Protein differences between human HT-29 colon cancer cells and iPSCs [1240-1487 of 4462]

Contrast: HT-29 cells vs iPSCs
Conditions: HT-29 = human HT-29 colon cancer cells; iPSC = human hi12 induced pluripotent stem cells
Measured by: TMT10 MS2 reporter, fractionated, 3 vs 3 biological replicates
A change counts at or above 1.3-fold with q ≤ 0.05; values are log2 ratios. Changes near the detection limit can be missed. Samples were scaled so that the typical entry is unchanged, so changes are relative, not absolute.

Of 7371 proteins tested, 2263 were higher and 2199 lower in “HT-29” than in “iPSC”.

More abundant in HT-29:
Symbol	Log2 ratio	Replicates agreeing
SGCB	+1.4	3/3
BAD	+1.4	3/3
FAM111A	+1.4	3/3
CBFB	+1.4	3/3
RFFL	+1.4	3/3
CASZ1	+1.4	3/3
MTCH2	+1.4	3/3
SNAP29	+1.4	3/3
BCKDHB	+1.4	3/3
TWF1	+1.4	3/3
RP2	+1.4	3/3
INO80B	+1.4	3/3
TNS3	+1.4	3/3
SEPTIN8	+1.4	3/3
PPFIBP2	+1.4	3/3
ACTN4	+1.4	3/3
NUDT4	+1.4	3/3
LRRC57	+1.4	3/3
IFNGR1	+1.4	3/3
SIDT2	+1.4	3/3
TMEM109	+1.4	3/3
RTF2	+1.4	3/3
COLGALT1	+1.4	3/3
PAM	+1.4	3/3
APOOL	+1.4	3/3
AK1	+1.4	3/3
PSME1	+1.4	3/3
HNMT	+1.4	3/3
UFM1	+1.4	3/3
PITRM1	+1.4	3/3
BOLA2	+1.4	3/3
TMEM87B	+1.4	3/3
ARHGAP45	+1.4	3/3
P4HB	+1.4	3/3
SLC15A4	+1.4	3/3
FAM83H	+1.4	3/3
ARHGEF1	+1.4	3/3
TIMP1	+1.4	3/3
DAP	+1.4	3/3
PPA2	+1.4	3/3
THG1L	+1.4	3/3
FSD1L	+1.4	3/3
HMGB1/HMGB1P1	+1.4	3/3
NCOA7	+1.4	3/3
HTATIP2	+1.3	3/3
PON2	+1.3	3/3
ANXA3	+1.3	3/3
ATP11A	+1.3	3/3
ISG15	+1.3	3/3
ATG3	+1.3	3/3
CTSB	+1.3	3/3
BAIAP2L1	+1.3	3/3
TXNRD1	+1.3	3/3
PSMF1	+1.3	3/3
ESD	+1.3	3/3
STX16	+1.3	3/3
TAPBP	+1.3	3/3
GCLM	+1.3	3/3
ANKRD54	+1.3	3/3
CCDC93	+1.3	3/3
NAPA	+1.3	3/3
SFXN2	+1.3	3/3
BPNT1	+1.3	3/3
PDAP1	+1.3	3/3
CHMP4B	+1.3	3/3
RPE/RPEL1	+1.3	3/3
LIPE	+1.3	3/3
PFDN2	+1.3	3/3
NAPG	+1.3	3/3
BCAR3	+1.3	3/3
EDEM3	+1.3	3/3
UBP1	+1.3	3/3
PIN4	+1.3	3/3
CDH1	+1.3	3/3
PFDN5	+1.3	3/3
SFT2D2	+1.3	3/3
ARHGAP23	+1.3	3/3
RXRB	+1.3	3/3
TMED5	+1.3	3/3
TFDP1	+1.3	3/3
RNF6	+1.3	3/3
ACSF2	+1.3	3/3
BCAP31	+1.3	3/3
SLK	+1.3	3/3
AMMECR1	+1.3	3/3
ARRDC1	+1.3	3/3
CYRIB	+1.3	3/3
ARHGEF16	+1.3	3/3
FOXK1	+1.3	3/3
MAP3K20	+1.3	3/3
MGAT4B	+1.3	3/3
MYO1C	+1.3	3/3
AIP	+1.3	3/3
PLXNB2	+1.3	3/3
C6orf89	+1.3	3/3
ATP2B1	+1.3	3/3
COX5B	+1.3	3/3
TEX264	+1.3	3/3
ZEB1	+1.3	3/3
FAM111B	+1.3	3/3
MED13	+1.3	3/3
S100A16	+1.3	3/3
GSTO1	+1.3	3/3
VAPA	+1.3	3/3
YWHAB	+1.3	3/3
PGK1	+1.3	3/3
TGFB1I1	+1.3	3/3
CAPZA2	+1.3	3/3
STX10	+1.3	3/3
PRC1	+1.3	3/3
RAB21	+1.3	3/3
STIM2	+1.3	3/3
SLC27A2	+1.3	3/3
FKBP2	+1.3	3/3
TNIP2	+1.2	3/3
REL	+1.2	3/3
RPP25	+1.2	3/3
TARBP1	+1.2	3/3
EML3	+1.2	3/3
RPS6KA3	+1.2	3/3
CTSA	+1.2	3/3
ENTPD6	+1.2	3/3
ADGRA2	+1.2	3/3
CPNE1	+1.2	3/3

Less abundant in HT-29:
Gene	Log2 ratio	Replicates agreeing
DPH2	-1.4	3/3
COL6A1	-1.4	3/3
NEURL4	-1.4	3/3
SETDB1	-1.4	3/3
GINS1	-1.4	3/3
MYSM1	-1.4	3/3
FNBP1L	-1.4	3/3
BTBD2	-1.4	3/3
MDN1	-1.4	3/3
ZBTB24	-1.4	3/3
PAIP2B	-1.4	3/3
PAWR	-1.4	3/3
RAD54L2	-1.4	3/3
GSTM2	-1.4	3/3
MYL6B	-1.4	3/3
CAP2	-1.4	3/3
TEX10	-1.4	3/3
USP13	-1.4	3/3
RNF34	-1.4	3/3
SPECC1	-1.4	3/3
ANKRD40	-1.4	3/3
ASB3	-1.4	3/3
PALLD	-1.4	3/3
ALS2	-1.4	3/3
CDS2	-1.4	3/3
LUC7L	-1.4	3/3
WDFY2	-1.4	3/3
POMK	-1.4	3/3
FN1	-1.4	3/3
TMED1	-1.4	3/3
BBS4	-1.4	2/2
GPC3	-1.4	3/3
FHIP1A	-1.4	3/3
C2CD4C	-1.4	3/3
GPAT4	-1.4	3/3
STYX	-1.4	3/3
ECD	-1.4	3/3
PJA1	-1.4	3/3
EXD2	-1.3	3/3
POLB	-1.3	3/3
AUTS2	-1.3	3/3
ARL5B/ARL5A	-1.3	3/3
ZC2HC1A	-1.3	3/3
TGS1	-1.3	3/3
RNF5	-1.3	3/3
SLC35E1	-1.3	3/3
MAF1	-1.3	2/2
ASS1	-1.3	3/3
SPAG7	-1.3	3/3
ELP6	-1.3	3/3
SACS	-1.3	3/3
ZMYM1	-1.3	3/3
RAB13	-1.3	3/3
NDRG2	-1.3	3/3
TUBB3	-1.3	3/3
IRF2BPL	-1.3	3/3
ADNP2	-1.3	3/3
MAP7D3	-1.3	3/3
HMGN5	-1.3	3/3
CDC34	-1.3	3/3
MTMR9	-1.3	3/3
CMTM6	-1.3	3/3
NISCH	-1.3	3/3
CEP44	-1.3	3/3
LIPT2	-1.3	3/3
PIAS4	-1.3	3/3
BEND3	-1.3	3/3
FN3K	-1.3	3/3
MT1G	-1.3	3/3
SEPTIN5	-1.3	3/3
UBE2D1	-1.3	3/3
IKBIP	-1.3	3/3
ACSS3	-1.3	3/3
SKA1	-1.3	3/3
ANOS1	-1.3	3/3
BOLA3	-1.3	3/3
NEO1	-1.3	3/3
SPIRE1	-1.3	3/3
RBPJ	-1.3	3/3
FMNL3	-1.3	3/3
GPRIN1	-1.3	3/3
C12orf57	-1.3	3/3
SLC7A5	-1.3	3/3
ERLIN2	-1.3	3/3
SNAPC3	-1.3	3/3
SSR1	-1.3	3/3
TTK	-1.3	3/3
TUT4	-1.3	3/3
CTSK	-1.3	3/3
KATNB1	-1.3	3/3
ALMS1	-1.3	3/3
ASAP3	-1.3	2/2
SMPDL3B	-1.3	3/3
MARCHF7	-1.3	3/3
FLCN	-1.3	3/3
RIOX1	-1.3	3/3
CHMP7	-1.3	3/3
CLDND1	-1.3	3/3
PDPR	-1.3	3/3
MSH6	-1.3	3/3
PPM1B	-1.2	3/3
BICD1	-1.2	3/3
UPRT	-1.2	3/3
ZNF483	-1.2	3/3
EOGT	-1.2	3/3
PFAS	-1.2	3/3
SLC39A10	-1.2	3/3
RAB5A	-1.2	3/3
MTFP1	-1.2	3/3
FANCD2	-1.2	3/3
ATF7IP	-1.2	3/3
SMARCD1	-1.2	3/3
FBXO44	-1.2	3/3
PTK7	-1.2	3/3
GLRX5	-1.2	3/3
CUL7	-1.2	3/3
BUB1	-1.2	3/3
SEC24A	-1.2	3/3
NLN	-1.2	3/3
POLR3C	-1.2	3/3
RAB15	-1.2	3/3
RBM41	-1.2	3/3
RASGRP2	-1.2	3/3
BUB1B	-1.2	3/3